**LOC_Os10g23100 – Os10g0377400 protein in Oryza sativa**

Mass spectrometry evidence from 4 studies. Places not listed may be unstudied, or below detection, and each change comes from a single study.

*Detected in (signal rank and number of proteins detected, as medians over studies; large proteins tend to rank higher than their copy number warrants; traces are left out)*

shoot — no. 1100 of 4300 (1 study)
shoot (Oryza sativa with Rhizoctonia solani) — no. 1200 of 4300 (1 study)
leaf — no. 1900 of 4500 (2 studies, 1600 to 2300)

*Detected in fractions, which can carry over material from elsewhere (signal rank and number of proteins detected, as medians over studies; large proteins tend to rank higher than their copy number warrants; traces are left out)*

leaf sheath, plasma membrane — no. 140 of 1900 (1 study)
etiolated seedling, plasma membrane — no. 310 of 1500 (1 study)
leaf, plasma membrane — no. 540 of 2000 (1 study)
shoot, extracellular vesicles — no. 1000 of 3900 (1 study)